== Crip2 – Cysteine-rich protein 2, Mus musculus (entries 1 to 206 of 412) ==

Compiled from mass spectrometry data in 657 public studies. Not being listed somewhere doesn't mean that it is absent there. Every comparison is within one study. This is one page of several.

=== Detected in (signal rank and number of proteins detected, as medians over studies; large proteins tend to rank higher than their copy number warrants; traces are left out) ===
glomerular endothelial cells  no. 64 of 4000 (1 study)
cardiac outflow tract  no. 82 of 6200 (1 study)
small mesenteric artery  no. 57 of 1100 (1 study)
kidney glomerulus  no. 160 of 8800 (1 study)
middle cerebral artery  no. 58 of 1100 (1 study)
cortico-hippocampal neurons  no. 120 of 3800 (1 study)
calvarial osteoblasts  no. 140 of 4800 (1 study)
muscle stem cells  no. 180 of 5900 (2 studies, 69 to 280)
mesangial cells  no. 140 of 3500 (1 study)
lung  no. 180 of 5000 (21 studies, middle half 91 to 360)
liver sinusoidal endothelial cells  no. 220 of 6500 (1 study)
C2C12 cells  no. 220 of 6100 (2 studies, 180 to 270)
brain endothelial cells  no. 160 of 3100 (7 studies, 15 to 530)
hippocampal neurons  no. 270 of 8000 (1 study)
left ventricle  no. 230 of 4700 (6 studies, 140 to 1300)
Renca cells  no. 110 of 920 (1 study)
sublingual gland  no. 230 of 3900 (1 study)
peripheral nerve  no. 200 of 2900 (1 study)
right ventricle  no. 280 of 4800 (4 studies, 170 to 1200)
heart infarct border zone  no. 220 of 2900 (1 study)
heart  no. 250 of 3400 (38 studies, middle half 170 to 320)
heart left ventricle  no. 220 of 2500 (8 studies, middle half 130 to 780)
mammary tumor cells  no. 240 of 2800 (2 studies, 230 to 250)
left atrium  no. 350 of 5300 (2 studies, 240 to 470)
stomach  no. 440 of 8000 (2 studies, 400 to 480)
paw skin  no. 420 of 6900 (2 studies, 320 to 520)
skin  no. 360 of 5100 (2 studies, 290 to 440)
forebrain  no. 350 of 4700 (2 studies, 320 to 380)
MIN6 cells  no. 480 of 8300 (1 study)
bEnd.3 cells  no. 390 of 5300 (2 studies, 100 to 680)
cardiomyocytes  no. 220 of 1600 (4 studies, 78 to 300)
epididymal white adipose tissue  no. 390 of 4800 (5 studies, 320 to 2100)
sciatic nerve  no. 420 of 5500 (6 studies, 220 to 1600)
dorsal root ganglion  no. 500 of 7900 (3 studies, 480 to 1600)
oocytes and preimplantation embryos  no. 300 of 2600 (1 study)
thoracic aorta  no. 390 of 4400 (2 studies, 380 to 400)
liver endothelial cells  no. 380 of 4100 (1 study)
cortical neurons  no. 430 of 4900 (9 studies, middle half 320 to 1100)
lung tumor  no. 440 of 5000 (2 studies, 58 to 820)
submandibular gland  no. 390 of 3900 (1 study)
cecum  no. 410 of 4200 (1 study)
aortic root  no. 320 of 2400 (1 study)
right atrium  no. 490 of 5500 (2 studies, 230 to 750)
primary myoblasts  no. 480 of 5000 (2 studies, 290 to 660)
renal proximal tubule cells  no. 310 of 2000 (1 study)
liver-recruited macrophages  no. 460 of 4600 (1 study)
frontal cortex  no. 460 of 4200 (3 studies, 230 to 550)
glomerulus  no. 460 of 4200 (5 studies, 33 to 3000)
hypothalamus  no. 520 of 5000 (8 studies, middle half 370 to 890)
circle of Willis  no. 490 of 4000 (1 study)
hepatoma cells  no. 740 of 8600 (1 study)
olfactory bulb  no. 580 of 5200 (2 studies, 570 to 590)
cochlea  no. 290 of 1300 (1 study)
dentate gyrus  no. 570 of 4700 (1 study)
cortex  no. 540 of 4200 (3 studies, 380 to 590)
superior mesenteric artery  no. 410 of 2400 (1 study)
aorta  no. 440 of 2800 (6 studies, 54 to 500)
astrocytes  no. 710 of 6800 (2 studies, 530 to 880)
embryonic cerebral cortex  no. 690 of 6200 (2 studies, 370 to 1000)
gonadal white adipocytes  no. 780 of 7600 (1 study)
striatum  no. 620 of 4700 (11 studies, middle half 450 to 760)
intestine  no. 800 of 7600 (3 studies, 550 to 1500)
C2C12 myotubes  no. 560 of 3700 (4 studies, 180 to 1700)
spinal cord neural stem cells  no. 680 of 5400 (1 study)
tenocytes  no. 750 of 6200 (1 study)
MEF cells  no. 680 of 5100 (1 study)
TtT/GF cells  no. 440 of 2000 (1 study)
primary neurons  no. 720 of 5000 (2 studies, 230 to 1200)
cerebral cortex  no. 720 of 4800 (14 studies, middle half 440 to 1000)
aortic arch  no. 470 of 1900 (2 studies, 230 to 710)
Neuro-2a cells  no. 770 of 5200 (4 studies, 530 to 1800)
cortical astrocytes  no. 660 of 3900 (2 studies, 460 to 860)
subcutaneous white adipose tissue  no. 890 of 6900 (2 studies, 880 to 910)
cancer-associated fibroblasts  no. 820 of 5500 (1 study)
motor cortex  no. 520 of 2100 (1 study)
muscle-tendon junction  no. 680 of 3400 (1 study)
embryonic heart ventricle  no. 260 of 500 (1 study)
splenic red pulp macrophages  no. 950 of 6400 (1 study)
MH22a cells  no. 950 of 6300 (1 study)
glomeruli  no. 1200 of 9700 (1 study)
spleen  no. 1000 of 6800 (10 studies, middle half 840 to 1300)
muscle satellite cells  no. 660 of 2700 (1 study)
B16 cells  no. 960 of 5600 (1 study)
neural stem cells  no. 820 of 4000 (3 studies, 740 to 930)
pericytes  no. 940 of 5000 (1 study)
colon (Mus musculus with Citrobacter rodentium)  no. 910 of 4700 (1 study)
alveolar type 2 cells  no. 820 of 3700 (1 study)
C2C12 myoblasts  no. 570 of 1700 (1 study)
corpus callosum  no. 990 of 5100 (2 studies, 290 to 1700)
forepaw  no. 810 of 3500 (1 study)
thymus  no. 1200 of 7900 (2 studies, 910 to 1600)
CT26 cells  no. 640 of 2100 (1 study)
prostate  no. 780 of 3100 (2 studies, 670 to 880)
neocortex  no. 1000 of 5100 (1 study)
lung endothelial cells  no. 420 of 900 (1 study)
kidney abscess (Mus musculus with Staphylococcus aureus)  no. 640 of 2100 (1 study)
podocytes  no. 1000 of 5500 (2 studies, 570 to 1500)
Hepa 1-6 cells  no. 1100 of 6100 (2 studies, 230 to 2000)
caudate putamen  no. 540 of 1500 (1 study)
soleus muscle  no. 960 of 4500 (6 studies, 510 to 2100)
hippocampus  no. 920 of 4200 (43 studies, middle half 710 to 1200)
AML12 cells  no. 910 of 4100 (3 studies, 470 to 1800)
full-grown oocytes  no. 810 of 3200 (2 studies, 760 to 870)
bronchoalveolar lavage fluid  no. 630 of 1900 (2 studies, 610 to 650)
skin fibroblasts  no. 1100 of 5400 (1 study)
reticulocytes  no. 670 of 2000 (1 study)
tendon  no. 900 of 3600 (1 study)
distal colon  no. 1200 of 6000 (1 study)
brain  no. 1000 of 4400 (44 studies, middle half 510 to 1700)
brainstem  no. 1100 of 5000 (2 studies, 860 to 1300)
brown adipose tissue  no. 1000 of 4300 (11 studies, middle half 740 to 1300)
blastocyst  no. 1000 of 4300 (4 studies, 310 to 2000)
cardiac endothelial cells  no. 730 of 2100 (1 study)
prefrontal cortex  no. 1200 of 5600 (4 studies, 990 to 1700)
visceral adipose tissue  no. 1300 of 6300 (2 studies, 1000 to 1500)
liver  no. 1100 of 4800 (83 studies, middle half 880 to 1600)
reprogrammed hepatocytes  no. 1000 of 3800 (1 study)
inhibitory forebrain neurons  no. 1000 of 3800 (1 study)
2-cell embryo  no. 780 of 2200 (1 study)
cortical neurons (Mus musculus with West Nile virus)  no. 1200 of 4800 (1 study)
saliva  no. 870 of 2700 (1 study)
proximal colon  no. 1300 of 5900 (1 study)
heart endothelial cells  no. 490 of 820 (1 study)
fibroblasts  no. 1400 of 6400 (2 studies, 1200 to 1500)
extensor digitorum longus muscle  no. 1000 of 3400 (2 studies, 990 to 1000)
quadriceps muscle  no. 980 of 3100 (3 studies, 300 to 1900)
nucleus accumbens  no. 740 of 1700 (4 studies, 490 to 1500)
pulmonary artery smooth muscle cells  no. 850 of 2200 (1 study)
type II pneumocytes  no. 720 of 1600 (1 study)
E0771 cells  no. 1400 of 6000 (1 study)
cortical projection neurons  no. 680 of 1400 (1 study)
colon  no. 1100 of 3300 (12 studies, middle half 800 to 1500)
flexor digitorum brevis muscle  no. 750 of 1700 (1 study)
spermatocytes  no. 1500 of 7000 (1 study)
neuroblastoma tumor  no. 1700 of 8200 (2 studies, 1500 to 1900)
ileum  no. 1500 of 6100 (1 study)
retina  no. 1300 of 4500 (7 studies, 560 to 4300)
cerebellum  no. 1300 of 4500 (10 studies, middle half 920 to 2900)
morula  no. 1200 of 4300 (2 studies, 500 to 2000)
spinal cord  no. 1100 of 3300 (5 studies, 680 to 1600)
iKras PDAC cells  no. 1400 of 5100 (1 study)
pancreas  no. 1300 of 4800 (4 studies, 250 to 1900)
CGR8 cells  no. 1500 of 6000 (1 study)
8-cell embryo  no. 950 of 2400 (3 studies, 680 to 1700)
ventral mesencephalon  no. 750 of 1500 (1 study)
subcutaneous adipose tissue  no. 1500 of 6200 (2 studies, 1300 to 1800)
late 2-cell embryo  no. 1400 of 5200 (2 studies)
fetal liver HSPCs  no. 1200 of 3800 (1 study)
abscess interface (Mus musculus with Staphylococcus aureus)  no. 920 of 2200 (1 study)
kidney cortex  no. 820 of 1700 (2 studies, 750 to 890)
pre-B cells  no. 1100 of 3100 (1 study)
skeletal muscle  no. 1200 of 3500 (10 studies, middle half 910 to 1400)
adipose tissue  no. 1600 of 6500 (1 study)
kidney tubules  no. 1600 of 6100 (2 studies)
blood plasma  no. 830 of 1600 (2 studies, 450 to 1200)
4-cell embryo  no. 950 of 2000 (3 studies, 820 to 1700)
1-cell embryo  no. 940 of 2000 (2 studies, 870 to 1000)
primary hepatocytes  no. 1500 of 4900 (2 studies, 620 to 2400)
pancreatic ductal adenocarcinoma xenograft (Homo sapiens with Mus musculus)  no. 1100 of 2800 (1 study)
thalamus  no. 1500 of 5200 (2 studies, 560 to 2500)
medial prefrontal cortex  no. 1000 of 2400 (1 study)
hepatocellular carcinoma tumor  no. 710 of 1100 (1 study)
jejunum  no. 1800 of 6700 (2 studies, 1500 to 2100)
oocytes  no. 1300 of 3600 (5 studies, 290 to 4000)
pancreatic cancer organoids  no. 1600 of 5100 (1 study)
MPC3 cells  no. 1100 of 2500 (1 study)
kidney  no. 1600 of 5200 (22 studies, middle half 990 to 2600)
MII oocytes  no. 1600 of 5200 (3 studies, 1300 to 1800)
gonadal white adipose tissue  no. 730 of 1000 (1 study)
neural retina  no. 1800 of 6200 (2 studies, 1600 to 1900)
LM3 cells  no. 1700 of 5800 (1 study)
lung tumor-derived cells  no. 1000 of 2000 (1 study)
cortical cultures  no. 1200 of 2700 (2 studies, 420 to 2000)
embryonic fibroblasts  no. 1800 of 6400 (19 studies, middle half 910 to 3000)
late 1-cell embryo  no. 1700 of 5200 (2 studies, 1600 to 1700)
CLU177 cells  no. 1500 of 4100 (1 study)
MutuDC cells  no. 1900 of 6400 (1 study)
suprachiasmatic nucleus  no. 920 of 1500 (1 study)
cerebral microvessels  no. 1100 of 2300 (1 study)
kidney medullary cells  no. 1600 of 4200 (1 study)
back skin  no. 1400 of 3600 (1 study)
bone marrow  no. 1800 of 5800 (2 studies, 1700 to 2000)
mIMCD-3 cells  no. 1600 of 4700 (1 study)
microglia  no. 1900 of 6100 (6 studies, 220 to 2500)
pancreatic islets  no. 2000 of 7200 (4 studies, 490 to 3800)
ovary  no. 2000 of 6900 (2 studies, 1300 to 2700)
mixed forebrain culture  no. 1400 of 3300 (1 study)
hepatocytes  no. 1600 of 3900 (5 studies, 440 to 2800)
pancreatic epithelial cells  no. 1900 of 5400 (1 study)
cortical thymic epithelial cells  no. 1400 of 2900 (1 study)
gastrocnemius muscle  no. 1500 of 3400 (5 studies, 1000 to 2200)
lung fibroblasts  no. 2200 of 7100 (1 study)
LLC cells  no. 2000 of 5500 (1 study)
lung neutrophils  no. 1600 of 3800 (1 study)
tibialis anterior muscle  no. 1300 of 2400 (2 studies, 910 to 1800)
ventral tegmental area  no. 1600 of 3200 (1 study)
blood myeloid cells  no. 2100 of 6000 (1 study)
small intestine  no. 2300 of 6900 (1 study)
NSC-34 cells  no. 2300 of 6300 (1 study)
spinal cord stem cell cultures  no. 2000 of 4900 (1 study)
embryo head  no. 2500 of 7400 (1 study)
round spermatids  no. 2300 of 6100 (2 studies, 1200 to 3400)
synovial fluid  no. 1300 of 2000 (1 study)
embryonic stem cells  no. 2100 of 5000 (23 studies, middle half 1300 to 2800)
neural progenitor cells  no. 2000 of 4600 (2 studies, 650 to 3400)
cultured hippocampal neurons  no. 2000 of 4400 (1 study)